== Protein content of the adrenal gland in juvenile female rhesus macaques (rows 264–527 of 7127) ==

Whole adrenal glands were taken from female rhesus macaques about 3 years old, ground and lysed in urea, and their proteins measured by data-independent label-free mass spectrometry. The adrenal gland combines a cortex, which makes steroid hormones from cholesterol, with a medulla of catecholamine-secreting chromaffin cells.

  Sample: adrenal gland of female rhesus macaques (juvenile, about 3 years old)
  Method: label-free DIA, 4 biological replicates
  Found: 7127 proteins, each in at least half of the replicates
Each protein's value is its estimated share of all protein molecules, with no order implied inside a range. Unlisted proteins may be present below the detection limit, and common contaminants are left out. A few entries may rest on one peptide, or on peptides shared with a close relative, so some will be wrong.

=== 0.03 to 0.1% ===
id	protein_name
A0A1D5Q5N4	
A0A1D5Q9M8	
A0A1D5QC08	
A0A1D5QMG1	
A0A1D5QR26	
A0A1D5QRL3	
A0A1D5QT60	
A0A1D5QW32	
A0A1D5QYM6	
A0A1D5R005	
A0A1D5R456	
A0A1D5R7T7	
A0A1D5RKX8	
ACAT2	Acetyl-CoA acetyltransferase 2
ACLY	ATP-citrate synthase
AK3	Adenylate kinase 3
AKR1E2	1,5-anhydro-D-fructose reductase
ALDH1A1	aldehyde dehydrogenase (NAD(+))
ALDH4A1	Multifunctional fusion protein
AOX1	aldehyde oxidase
APOA2	Apolipoprotein A-II
ARL6IP5	PRA1 family protein
ATP1A2	Sodium/potassium-transporting ATPase subunit alpha
ATP6	ATP synthase subunit a
BLVRB	Flavin reductase (NADPH)
CALD1	Caldesmon 1
CALM1	EF-hand calcium-binding domain-containing protein 11
CBR1	Carbonyl reductase (NADPH)
CCT3	T-complex protein 1 subunit gamma
CCT4	T-complex protein 1 subunit delta
CDO1	Cysteine dioxygenase
CKB	Creatine kinase B-type
CMBL	Carboxymethylenebutenolidase homolog
COX6B1	Cytochrome c oxidase subunit 6B1
COX6C	Cytochrome c oxidase subunit 6C
CYC1	Cytochrome c1, heme protein, mitochondrial
DDOST	Dolichyl-diphosphooligosaccharide--protein glycosyltransferase 48 kDa subunit
DDX17	RNA helicase
DLAT	Dihydrolipoamide acetyltransferase component of pyruvate dehydrogenase complex
EEF1D	Elongation factor 1-delta
EGK_00344	Basement membrane-specific heparan sulfate proteoglycan core protein
EGK_07364	Stomatin
EGK_09214	HMG box domain-containing protein
EGK_10043	small monomeric GTPase
EGK_14778	Small ribosomal subunit protein uS13
EGK_16177	Fibrinogen gamma chain
EGK_17229	Calnexin
EGK_20210	Enoyl-CoA hydratase, mitochondrial
ELOA	Large ribosomal subunit protein uL5
ETFDH	Electron transfer flavoprotein-ubiquinone oxidoreductase
F6PZU5	
F6QAX2	Tubulin beta chain
F6TSQ5	
F6VS17	
F6VXI4	
F6WA43	Uncharacterized protein
F6XFK1	
F6YW79	
F6ZCC4	
F7AG60	
F7B4B7	
F7BSH9	
F7FFN3	
F7FGC5	
FANCI	FA complementation group I
FAU	FAU ubiquitin like and ribosomal protein S30 fusion
FGA	Fibrinogen alpha chain
FGB	Fibrinogen beta chain
GCN1	60S acidic ribosomal protein P0
GDI2	Rab GDP dissociation inhibitor
GNB2	Guanine nucleotide-binding protein G(I)/G(S)/G(T) subunit beta-2
GPI	Glucose-6-phosphate isomerase
GPX1	Glutathione peroxidase
GSTM3	Glutathione S-transferase
H2AC21	Histone H2A
H2AZ1	Histone H2A
H9H2V9	Ig-like domain-containing protein
HBA	Hemoglobin subunit alpha
HNRNPDL	Heterogeneous nuclear ribonucleoprotein D-like
HNRNPH3	Heterogeneous nuclear ribonucleoprotein H3 isoform a
HNRNPM	Heterogeneous nuclear ribonucleoprotein M
HSDL2	Hydroxysteroid dehydrogenase-like protein 2
I0FIM4	
I2CTI4	
ILF2	Interleukin enhancer-binding factor 2
IMMT	MICOS complex subunit MIC60
LOC720791	Ribonuclease inhibitor
LRPPRC	Leucine-rich PPR motif-containing protein, mitochondrial
MACROH2A1	MacroH2A.1 histone
MAOA	Amine oxidase
MYH11	Myosin-11
MYL12A	Myosin light chain 12B
MYL9	Myosin light chain 9
NACA	Nascent polypeptide associated complex subunit alpha
NDUFA4	Cytochrome c oxidase subunit NDUFA4
NDUFB10	NADH dehydrogenase [ubiquinone] 1 beta subcomplex subunit 10
NDUFS1	NADH-ubiquinone oxidoreductase 75 kDa subunit, mitochondrial
OGDH	2-oxoglutarate dehydrogenase complex component E1
PCBP2	Poly(rC) binding protein 2
PGRMC2	Membrane-associated progesterone receptor component 2
PLIN3	Perilipin
PPA2	Inorganic pyrophosphatase
PPIF	Peptidyl-prolyl cis-trans isomerase
PPP2CB	Serine/threonine-protein phosphatase
PYGM	Alpha-1,4 glucan phosphorylase
RAB35	Ras-related protein Rab-35
RAB6A	small monomeric GTPase
RAB7A	Ras-related protein Rab-7a
RAC1	small monomeric GTPase
RPL27	60S ribosomal protein L27
RPL7	Large ribosomal subunit protein uL30
RPN1	Dolichyl-diphosphooligosaccharide--protein glycosyltransferase subunit 1
RPS13	Small ribosomal subunit protein uS15
RPS14	Small ribosomal subunit protein uS11
RPS16	Small ribosomal subunit protein uS9
RPS8	40S ribosomal protein S8
SCG2	Secretogranin-2
SELENBP1	Methanethiol oxidase
SERPINB9	Serpin B9
SLC25A24	Mitochondrial adenyl nucleotide antiporter SLC25A24
SLC25A4	ADP/ATP translocase
SND1	Staphylococcal nuclease domain-containing protein
SPTAN1	Spectrin alpha chain, non-erythrocytic 1
SPTBN1	Spectrin beta chain
SRSF1	Serine/arginine-rich splicing factor 1
STIP1	Stress-induced-phosphoprotein 1
SUCLG1	Succinate--CoA ligase [ADP/GDP-forming] subunit alpha, mitochondrial
SULT2A1	Sulfotransferase
TAGLN	Transgelin
TLN1	Talin 1
TPM2	Tropomyosin 2
TUBB2B	Tubulin beta chain
UBE2N	E2 ubiquitin-conjugating enzyme
UQCRQ	Cytochrome b-c1 complex subunit 8
VAPA	Vesicle-associated membrane protein-associated protein A
WDR1	WD repeat-containing protein 1
ZNHIT6	Box C/D snoRNA protein 1

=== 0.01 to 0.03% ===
gene_or_accession	description
A0A1D5Q0B2	
A0A1D5Q4L3	
A0A1D5Q5N1	
A0A1D5Q6M3	
A0A1D5QAG6	
A0A1D5QBE5	
A0A1D5QCX5	
A0A1D5QFN7	
A0A1D5QTJ7	
A0A1D5QW22	
A0A1D5QWZ3	
A0A1D5R0K1	
A0A1D5R3V0	
A0A1D5RK31	
A2M	Alpha-2-macroglobulin
ACADSB	Short/branched chain specific acyl-CoA dehydrogenase, mitochondrial
ACTR3	Actin-related protein 3
ADH5	S-(hydroxymethyl)glutathione dehydrogenase
AKR1C1	Aldo-keto reductase family 1 member C1
ALDH9A1	4-trimethylaminobutyraldehyde dehydrogenase
ALPL	Alkaline phosphatase
APMAP	Adipocyte plasma membrane-associated protein
APOC1B	Apolipoprotein C-I, basic form
ARHGAP1	Rho GTPase-activating protein 1
ARPC4	Actin-related protein 2/3 complex subunit 4
ATP1B1	Sodium/potassium-transporting ATPase subunit beta
ATP5F1	ATP synthase subunit b
ATP5I	ATP synthase F(0) complex subunit e, mitochondrial
BGN	Biglycan
C14H11orf91	CD59 glycoprotein
CAND1	Cullin associated and neddylation dissociated 1
CAPZA2	F-actin-capping protein subunit alpha
CAPZB	F-actin-capping protein subunit beta
CDC42	Cell division control protein 42 homolog
CLIC1	Chloride intracellular channel protein
COL4A2	Collagen type IV alpha 2 chain
COL4A3	Collagen type IV alpha 3 chain
DARS1	Aspartate--tRNA ligase, cytoplasmic
DDB1	DNA damage-binding protein 1
DHX9	ATP-dependent RNA helicase A
ECH1	Delta(3,5)-Delta(2,4)-dienoyl-CoA isomerase, mitochondrial
EGK_00189	phosphopyruvate hydratase
EGK_04825	Aspartyl aminopeptidase
EGK_07498	Endoplasmic reticulum resident protein 44
EGK_10517	Cytochrome c oxidase subunit 7A1, mitochondrial
EGK_18625	Ig-like domain-containing protein
EGK_21102	Uncharacterized protein
EGK_21185	NAD(P) transhydrogenase, mitochondrial
EGK_21465	Large ribosomal subunit protein eL33
ERICH3	Quinone oxidoreductase
F6WHL1	
F6Y7M3	
F7BA07	
F7CSP8	
F7D7L3	Ig-like domain-containing protein
F7EU16	
F7FNK7	40S ribosomal protein S25
F7G702	
F7GRM5	
F7HUG3	
FAHD2A	Fumarylacetoacetate hydrolase domain containing 2A
FH	Fumarate hydratase, mitochondrial
FKBP2	peptidylprolyl isomerase
FUCA1	Tissue alpha-L-fucosidase
G6PD	Glucose-6-phosphate 1-dehydrogenase
GLO1	Lactoylglutathione lyase
GOT1	Aspartate aminotransferase
GPD1L	Glycerol-3-phosphate dehydrogenase [NAD(+)]
GSTK1	Glutathione S-transferase kappa
GSTO1	Glutathione S-transferase omega
H9Z620	
HBQ1	Hemoglobin subunit theta 1
HIBCH	3-hydroxyisobutyryl-CoA hydrolase
HNRNPUL2	Heterogeneous nuclear ribonucleoprotein U-like protein 2
HRG	Histidine-rich glycoprotein
HRSP12	2-iminobutanoate/2-iminopropanoate deaminase
ITGB1	Integrin beta
KHSRP	Far upstream element-binding protein 2
LAP3	Cytosol aminopeptidase
LIPA	Lipase
LMAN2	Lectin, mannose binding 2
LMNB2	Lamin-B2
LOC706087	40S ribosomal protein S12
LYPLA1	Acyl-protein thioesterase 1
MMP9	Matrix metalloproteinase-9
MRPL17	Large ribosomal subunit protein bL17m
MSN	Moesin
MYH14	Myosin heavy chain 14
NDUFA2	NADH dehydrogenase [ubiquinone] 1 alpha subcomplex subunit 2
NDUFV1	NADH dehydrogenase [ubiquinone] flavoprotein 1, mitochondrial
OAT	Ornithine aminotransferase
PCBD1	Pterin-4-alpha-carbinolamine dehydratase
PCYOX1	Prenylcysteine oxidase 1
PGLS	6-phosphogluconolactonase
PGM1	Phosphoglucomutase 1
PLD3	5'-3' exonuclease PLD3
PLS3	Plastin-3
PPP2R1A	Protein phosphatase 2 scaffold subunit Aalpha
PRAF2	PRA1 family protein
PRKCSH	Glucosidase 2 subunit beta
PSMA1	Proteasome subunit alpha type
QDPR	Dihydropteridine reductase
RAB5C	small monomeric GTPase
RHOA	Ras homolog family member A
RPL29	60S ribosomal protein L29
RPL3	60S ribosomal protein L3
RPL30	Large ribosomal subunit protein eL30
RPL38	Large ribosomal subunit protein eL38
RPS19	Small ribosomal subunit protein eS19
RTN4	Reticulon
SAR1B	small monomeric GTPase
SCP2	Sterol carrier protein 2
SCPEP1	Carboxypeptidase
SEPT7	Septin
SERPINH1	Serpin H1
SFN	14-3-3 protein sigma
SFPQ	Splicing factor proline and glutamine rich
SNRPB	Small nuclear ribonucleoprotein-associated protein
SOAT1	O-acyltransferase
SUCLA2	Succinate--CoA ligase [ADP-forming] subunit beta, mitochondrial
SUCLG2	Succinate--CoA ligase [GDP-forming] subunit beta, mitochondrial
TCP1	T-complex protein 1 subunit alpha
TGFBI	Transforming growth factor-beta-induced protein ig-h3
TTR	Transthyretin
UBA2	SUMO-activating enzyme subunit 2
XRCC6	X-ray repair cross-complementing protein 6
ZGRF1	5'-3' DNA helicase ZGRF1